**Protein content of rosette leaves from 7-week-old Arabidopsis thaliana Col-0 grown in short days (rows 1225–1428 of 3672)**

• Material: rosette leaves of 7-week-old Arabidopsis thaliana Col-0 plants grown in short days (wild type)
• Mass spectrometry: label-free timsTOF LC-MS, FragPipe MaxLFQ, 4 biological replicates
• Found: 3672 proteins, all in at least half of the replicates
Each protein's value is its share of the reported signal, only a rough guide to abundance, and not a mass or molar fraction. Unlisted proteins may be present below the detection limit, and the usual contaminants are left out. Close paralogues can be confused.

• CARB, Carbamoyl phosphate synthase arginine-specific large chain, chloroplastic [Q42601]  0.016%
• PBD1, Proteasome subunit beta type-2-A [O23714]  0.016%
• GGH2, Gamma-glutamyl hydrolase 2 [O65355]  0.016%
• At5g14590, Isocitrate dehydrogenase [NADP], chloroplastic/mitochondrial [Q8LPJ5]  0.016%
• GATB, Glutamyl-tRNA(Gln) amidotransferase subunit B, chloroplastic/mitochondrial [Q9FV81]  0.016%
• VHA-B2, V-type proton ATPase subunit B2 [Q9SZN1]  0.016%
• FAH, Fumarylacetoacetase [Q8RW90]  0.016%
• SECA1, Protein translocase subunit SECA1, chloroplastic [Q9SYI0]  0.016%
• At2g21960, Expressed protein [AT2G21960]  0.016%
• CYP97B3, Cytochrome P450 97B3, chloroplastic [O23365]  0.016%
• DEGP5, Protease Do-like 5, chloroplastic [Q9SEL7]  0.016%
• FKFBP, 6-phosphofructo-2-kinase/fructose-2,6-bisphosphatase [Q9MB58]  0.016%
• At1g07750, AT1G07750 protein [AT1G07750]  0.016%
• PDX13, Pyridoxal 5'-phosphate synthase subunit PDX1.3 [Q8L940]  0.016%
• EMB2761, Threonine--tRNA ligase, chloroplastic/mitochondrial 2 [F4IFC5]  0.016%
• SYP122, Syntaxin-122 [Q9SVC2]  0.016%
• ORP3C, Oxysterol-binding protein-related protein 3C [Q93Y40]  0.016%
• RPT5A, 26S proteasome regulatory subunit 6A homolog A [Q9SEI2]  0.016%
• OVA6, Proline--tRNA ligase, chloroplastic/mitochondrial [Q9FYR6]  0.016%
• QCR6-1, Cytochrome b-c1 complex subunit 6-1, mitochondrial [Q0WWE3]  0.016%
• AGD5, ADP-ribosylation factor GTPase-activating protein AGD5 [Q9FL69]  0.016%
• At3g12800, Peroxisomal 2,4-dienoyl-CoA reductase [(3E)-enoyl-CoA-producing] [Q9LTV6]  0.016%
• At4g29120, Probable 3-hydroxyisobutyrate dehydrogenase-like 1, mitochondrial [Q9SZE1]  0.016%
• HXK1, Hexokinase-1 [Q42525]  0.016%
• CCT6A, T-complex protein 1 subunit zeta 1 [Q9M888]  0.016%
• RPS14A, Small ribosomal subunit protein uS11z [Q9SIH0]  0.016%
• RD19C, Probable cysteine protease RD19C [Q9SUL1]  0.016%
• APM1, Aminopeptidase M1 [Q8VZH2]  0.016%
• SSU1, 3-isopropylmalate dehydratase small subunit 1 [Q9ZW85]  0.016%
• PAT1, Anthranilate phosphoribosyltransferase, chloroplastic [Q02166]  0.016%
• BSD2, Protein BUNDLE SHEATH DEFECTIVE 2, chloroplastic [Q9SN73]  0.016%
• RPS28A, Small ribosomal subunit protein eS28z/eS28y [Q9SR73]  0.016%
• FAHD1, Oxaloacetate tautomerase FAHD1, mitochondrial [Q93ZE5]  0.016%
• At1g28600, GDSL esterase/lipase At1g28600 [Q94F40]  0.016%
• HINT, HISTIDINE TRIAD NUCLEOTIDE-BINDING 2 [AT1G31160]  0.016%
• COX5B-1, Cytochrome c oxidase subunit 5b-1, mitochondrial [Q9LW15]  0.016%
• DDI1, Protein DNA-DAMAGE INDUCIBLE 1 [Q1EBV4]  0.016%
• At3g62120, Proline--tRNA ligase, cytoplasmic [Q9M1R2]  0.016%
• At5g10920, Argininosuccinate lyase, chloroplastic [Q9LEU8]  0.016%
• VSR4, Vacuolar-sorting receptor 4 [Q56ZQ3]  0.016%
• At1g33600, Leucine-rich repeat (LRR) family protein [AT1G33600]  0.016%
• HCF164, Thioredoxin-like protein HCF164, chloroplastic [O23166]  0.016%
• HER2, hexenal response 2 [AT5G63620.1]  0.016%
• At1g64680, At1g64680 [AT1G64680]  0.016%
• NTF2B, Nuclear transport factor 2B [Q9C7F5]  0.016%
• SIF3, stress induced factor 3 [AT1G51805.1]  0.016%
• rpl33, Large ribosomal subunit protein bL33c [P56796]  0.016%, found in 3 of 4
• RABG3E, Ras-related protein RABG3e [Q9XI98]  0.016%
• At4g33500, Probable protein phosphatase 2C 62 [Q93V88]  0.016%
• RPS24B, Small ribosomal subunit protein eS24y [Q8LC83]  0.016%
• At3g57890, TBCC domain-containing protein 1 [AT3G57890]  0.016%
• PP2AA2, Serine/threonine-protein phosphatase 2A 65 kDa regulatory subunit A beta isoform [Q38950]  0.016%
• At5g52960, (thale cress) hypothetical protein [AT5G52960]  0.016%
• NCL, Sodium/calcium exchanger NCL [Q8L636]  0.016%
• KIN14A, Kinesin-like protein KIN-14A [Q9LX99]  0.016%
• PAB, Protein IN CHLOROPLAST ATPASE BIOGENESIS, chloroplastic [Q94JY0]  0.016%
• FLA1, Fasciclin-like arabinogalactan protein 1 [Q9FM65]  0.016%
• SIRB, Sirohydrochlorin ferrochelatase, chloroplastic [Q84JH7]  0.016%
• CCT5, T-complex protein 1 subunit epsilon [O04450]  0.016%
• DRP1A, Phragmoplastin DRP1A [P42697]  0.016%
• PRF1, Profilin-1 [Q42449]  0.016%
• ACLB-1, ATP-citrate synthase beta chain protein 1 [Q9C522]  0.016%
• At1g66430, Probable fructokinase-6, chloroplastic [Q9C524]  0.016%
• ADK2, Adenosine kinase 2 [Q9LZG0]  0.016%
• RBG7, Glycine-rich RNA-binding protein 7 [Q03250]  0.016%
• At4g28740, LOW PSII ACCUMULATION-like protein [AT4G28740]  0.016%
• PRS4, Ribose-phosphate pyrophosphokinase 4 [Q680A5]  0.016%
• APP1, Aminopeptidase P1 [F4JQH3]  0.016%
• GSTU16, Glutathione S-transferase U16 [Q9XIF8]  0.016%
• ATJ3, Chaperone protein dnaJ 3 [Q94AW8]  0.016%
• MSI4, WD-40 repeat-containing protein MSI4 [O22607]  0.016%
• RHD3, Protein ROOT HAIR DEFECTIVE 3 [P93042]  0.016%
• ACS, Acetyl-coenzyme A synthetase, chloroplastic/glyoxysomal [B9DGD6]  0.016%
• VCS, Enhancer of mRNA-decapping protein 4 [Q9LTT8]  0.016%
• At1g72170, MICOS complex subunit Mic10 [AT1G72170]  0.016%
• HSP70-17, Heat shock 70 kDa protein 17 [F4JMJ1]  0.016%
• INVE, Alkaline/neutral invertase E, chloroplastic [Q9FK88]  0.016%
• CRR41, Protein CHLORORESPIRATORY REDUCTION 41, chloroplastic [Q9C685]  0.016%
• ALB3, Inner membrane protein ALBINO3, chloroplastic [Q8LBP4]  0.016%
• OEP9.2, outer envelope protein 9.2 [AT1G80890]  0.016%, found in 3 of 4
• At2g45990, Ribosomal RNA small subunit methyltransferase G [AT2G45990]  0.016%
• MSBP1, Membrane steroid-binding protein 1 [Q9XFM6]  0.016%
• SUMO2, Small ubiquitin-related modifier 2 [Q9FLP6]  0.016%
• SBE2.1, 1,4-alpha-glucan-branching enzyme 2-1, chloroplastic/amyloplastic [O23647]  0.015%
• CSLG2, Cellulose synthase-like protein G2 [Q8VYR4]  0.015%, found in 3 of 4
• NAI2, TSA1-like protein [Q9LSB4]  0.015%
• FKBP18, Peptidyl-prolyl cis-trans isomerase FKBP18, chloroplastic [Q9LM71]  0.015%
• At5g19440, NAD-dependent epimerase/dehydratase domain-containing protein [AT5G19440]  0.015%
• HSP70-2, Heat shock 70 kDa protein 2 [P22954]  0.015%
• At5g59250, D-xylose-proton symporter-like 3, chloroplastic [Q0WWW9]  0.015%
• RPL35A, Large ribosomal subunit protein uL29z [Q9SF53]  0.015%
• At2g18110, Elongation factor 1-delta 2 [Q9SI20]  0.015%
• MRSA2, Peptide methionine sulfoxide reductase A2 [Q9LY15]  0.015%
• CYTC-1, Cytochrome c-1 [O23138]  0.015%
• MTACP2, Acyl carrier protein 2, mitochondrial [O80800]  0.015%
• At1g54220, Dihydrolipoyllysine-residue acetyltransferase component 3 of pyruvate dehydrogenase complex, mitochondrial [Q5M729]  0.015%
• PRF3, Profilin-3 [Q9FE63]  0.015%
• CuAO, Copper Amine Oxidase [AT4G12290.1]  0.015%
• At3g57050, Cystathionine beta-lyase, chloroplastic [P53780]  0.015%
• CHC1, Clathrin heavy chain 1 [Q0WNJ6]  0.015%
• PLR1, Pyridoxal reductase, chloroplastic [Q56Y42]  0.015%
• FTRA2, Ferredoxin-thioredoxin reductase subunit A2, chloroplastic [Q8LBP6]  0.015%
• RPL13AA, Large ribosomal subunit protein uL13z [Q9SFU1]  0.015%
• RPS17B, Small ribosomal subunit protein eS17y [Q9SJ36]  0.015%
• At3g02770, Putative 4-hydroxy-4-methyl-2-oxoglutarate aldolase 1 [Q9M8R9]  0.015%
• DCD, Bifunctional D-cysteine desulfhydrase/1-aminocyclopropane-1-carboxylate deaminase, mitochondrial [F4HYF3]  0.015%
• VLN4, Villin-4 [O65570]  0.015%
• At1g36280, Adenylosuccinate lyase [AT1G36280]  0.015%
• At2g35820, Uncharacterized protein At2g35820 [AT2G35820]  0.015%
• PDC2, Pyruvate decarboxylase 2 [Q9FFT4]  0.015%
• TPC1, Two pore calcium channel protein 1 [Q94KI8]  0.015%
• 4CLL5, Peroxisomal OPC-8:0-CoA ligase 1 [Q84P21]  0.015%
• FUM1, Fumarate hydratase 1, mitochondrial [P93033]  0.015%
• RAD23D, Ubiquitin receptor RAD23d [Q84L30]  0.015%
• At1g21770, Acyl-CoA N-acyltransferases (NAT) superfamily protein [AT1G21770]  0.015%
• At1g07700, Thioredoxin-like 4, chloroplastic [Q9C5C5]  0.015%
• PER17, Peroxidase 17 [Q9SJZ2]  0.015%
• SH3P1, SH3 domain-containing protein 1 [Q9C865]  0.015%
• VSP2, Vegetative storage protein 2 [O82122]  0.015%
• ACX1, Peroxisomal acyl-coenzyme A oxidase 1 [O65202]  0.015%
• RPS25E, Small ribosomal subunit protein eS25w [Q9T029]  0.015%
• At1g02020, Nitroreductase family protein [AT1G02020]  0.015%, found in 3 of 4
• At5g65750, 2-oxoglutarate dehydrogenase, E1 component [AT5G65750]  0.015%
• AtLETM1, leucine zipper-EF-hand-containing transmembrane protein 1 [AT3G59820.1]  0.015%, found in 3 of 4
• At1g70820, phosphoglucomutase (alpha-D-glucose-1,6-bisphosphate-dependent) [AT1G70820]  0.015%
• At1g66820, Glycine-rich protein [AT1G66820]  0.015%
• At3g27570, AT3g27570/MMJ24_12 [AT3G27570]  0.015%
• VPS32.2, Vacuolar protein sorting-associated protein 32 homolog 2 [Q9SZE4]  0.015%
• PK, Pyridoxal kinase [Q8W1X2]  0.015%
• CLPP6, ATP-dependent Clp protease proteolytic subunit 6, chloroplastic [Q9SAA2]  0.015%
• At5g37475, Eukaryotic translation initiation factor 3 subunit J [AT5G37475]  0.015%
• EDD1, Glycine--tRNA ligase, chloroplastic/mitochondrial 2 [Q8L785]  0.015%
• GGP1, Gamma-glutamyl peptidase 1 [Q9M0A7]  0.015%
• At2g43180, Phosphoenolpyruvate carboxylase family protein [AT2G43180]  0.015%
• At3g56290, GATA-type transcription activator N-terminal domain-containing protein [AT3G56290]  0.015%
• RPL28, Large ribosomal subunit protein bL28c [O22795]  0.015%
• ACO4, 1-aminocyclopropane-1-carboxylate oxidase 4 [Q06588]  0.015%
• SPDSYN2, Spermidine synthase 2 [O48661]  0.015%
• MTHFR1, Methylenetetrahydrofolate reductase (NADH) 1 [Q9SE60]  0.015%
• At4g20830, Berberine bridge enzyme-like 19 [Q9SVG4]  0.015%
• BUB1, Mitotic checkpoint serine/threonine-protein kinase BUB1 [F4IVI0]  0.015%, found in 3 of 4
• RAF1.1, Rubisco accumulation factor 1.1, chloroplastic [Q9LKR8]  0.015%
• At4g30010, AT4g30010/F6G3_40 [AT4G30010]  0.015%
• UGT88A1, UDP-glycosyltransferase 88A1 [Q9LK73]  0.015%
• At4g09670, Uncharacterized oxidoreductase At4g09670 [Q9SZ83]  0.015%
• ADF5, Actin-depolymerizing factor 5 [Q9ZNT3]  0.015%
• RABE1E, Ras-related protein RABE1e [Q9SF91]  0.015%
• RPS9B, Small ribosomal subunit protein uS4z [Q9LXG1]  0.015%
• VHA-F, V-type proton ATPase subunit F [Q9ZQX4]  0.015%
• SKP1A, SKP1-like protein 1A [Q39255]  0.015%
• TIC40, Protein TIC 40, chloroplastic [Q9FMD5]  0.015%
• RPS6A, Small ribosomal subunit protein eS6z [O48549]  0.015%
• IGPS, Indole-3-glycerol phosphate synthase, chloroplastic [P49572]  0.015%
• TOC159, Translocase of chloroplast 159, chloroplastic [O81283]  0.015%
• PFK1, ATP-dependent 6-phosphofructokinase 1 [Q9M0F9]  0.015%
• At2g42690, Phospholipase A1-IIdelta [Q9SJI7]  0.015%
• At1g44820, At1g44820 [AT1G44820]  0.015%
• LIL3.1, Light-harvesting complex-like protein 3 isotype 1, chloroplastic [Q9SYX1]  0.015%
• WPP2, WPP domain-containing protein 2 [Q9C500]  0.015%
• no [AT5G36210.1]  0.015%
• ASN2, Asparagine synthetase [glutamine-hydrolyzing] 2 [Q9LV77]  0.015%
• ISU1, Iron-sulfur cluster assembly protein 1 [O49627]  0.015%
• At1g23130, At1g23130/T26J12_10 [AT1G23130]  0.015%
• SSL12, Protein STRICTOSIDINE SYNTHASE-LIKE 12 [P94111]  0.015%
• EMB3003, Dihydrolipoyllysine-residue acetyltransferase component 5 of pyruvate dehydrogenase complex, chloroplastic [Q9C8P0]  0.015%
• At1g63830, PLAC8 family protein [AT1G63830]  0.015%
• At1g79010, NADH dehydrogenase [ubiquinone] iron-sulfur protein 8-A, mitochondrial [Q42599]  0.015%
• CAS1, Cycloartenol synthase [P38605]  0.015%, found in 2 of 4
• SAP2, secreted aspartic protease 2 [AT1G03220.1]  0.015%
• At4g18930, Cyclic phosphodiesterase [O04147]  0.015%
• At1g50450, Saccharopine dehydrogenase NADP binding domain-containing protein [AT1G50450]  0.015%
• At4g33640, Costars family protein At4g33640 [Q8LBN7]  0.015%
• DXR, 1-deoxy-D-xylulose 5-phosphate reductoisomerase, chloroplastic [Q9XFS9]  0.015%
• PMM, Phosphomannomutase [O80840]  0.015%
• NSI, GCN5-related N-acetyltransferase 2, chloroplastic [Q7X9V3]  0.015%
• KAT1, 3-ketoacyl-CoA thiolase 1, peroxisomal [Q8LF48]  0.015%, found in 3 of 4
• DIT1, Dicarboxylate transporter 1, chloroplastic [Q9LXV3]  0.015%
• CYTB5-C, Cytochrome B5 isoform C [Q9ZNV4]  0.014%
• RPN8B, 26S proteasome non-ATPase regulatory subunit 7 homolog B [Q9C774]  0.014%
• RPT1A, 26S proteasome regulatory subunit 7 homolog A [Q9SSB5]  0.014%
• BTF3, Basic transcription factor 3 [Q9SMW7]  0.014%
• UBA1, Ubiquitin-activating enzyme E1 1 [P93028]  0.014%
• EXO70A1, Exocyst complex component EXO70A1 [Q9LZD3]  0.014%
• TGD2, Protein TRIGALACTOSYLDIACYLGLYCEROL 2, chloroplastic [Q9LTR2]  0.014%
• KTI5, Kunitz trypsin inhibitor 5 [Q9LMU2]  0.014%
• PGIP2, Polygalacturonase inhibitor 2 [Q9M5J8]  0.014%
• FFC, Signal recognition particle subunit SRP54, chloroplastic [P37107]  0.014%
• MDAR4, Monodehydroascorbate reductase 4, peroxisomal [Q9LK94]  0.014%
• EXPA1, Expansin-A1 [Q9C554]  0.014%
• RABA2A, Ras-related protein RABA2a [O04486]  0.014%
• ASE2, Amidophosphoribosyltransferase 2, chloroplastic [Q9STG9]  0.014%
• CCB1, Protein COFACTOR ASSEMBLY OF COMPLEX C SUBUNIT B CCB1, chloroplastic [Q9LSE4]  0.014%
• CRD1, Magnesium-protoporphyrin IX monomethyl ester [oxidative] cyclase, chloroplastic [Q9M591]  0.014%
• GDI1, Guanosine nucleotide diphosphate dissociation inhibitor 1 [Q96254]  0.014%
• GSTF12, Glutathione S-transferase F12 [Q9FE46]  0.014%, found in 2 of 4
• At2g26340, Expressed protein [AT2G26340]  0.014%
• HHL1, Protein HHL1, chloroplastic [Q8LDL0]  0.014%
• SDP6, Glycerol-3-phosphate dehydrogenase SDP6, mitochondrial [Q9SS48]  0.014%
• PMD2, Peroxisomal and mitochondrial division factor 2 [Q9SHJ6]  0.014%
• MPK6, Mitogen-activated protein kinase 6 [Q39026]  0.014%
• THRRS, Threonine--tRNA ligase, mitochondrial 1 [O04630]  0.014%
• At5g61820, Stress up-regulated Nod 19 protein [AT5G61820]  0.014%
• At5g06060, Tropinone reductase homolog At5g06060 [Q9LHT0]  0.014%
• XK1, D-ribulose kinase [Q8L794]  0.014%